**Danio rerio mtdhb Metadherin b [F1QAS0]**

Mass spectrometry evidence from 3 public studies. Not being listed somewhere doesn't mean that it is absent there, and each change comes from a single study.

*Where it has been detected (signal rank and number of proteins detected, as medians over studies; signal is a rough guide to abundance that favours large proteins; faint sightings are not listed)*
embryo | no. 2500 of 7700 (1 study)
larval trunk | no. 3600 of 5700 (1 study)

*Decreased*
day 14 (stationary phase) vs day 8 (exponential phase) — zebrafish PAC2 embryonic cell line cultured cells — 1.5× (n=4)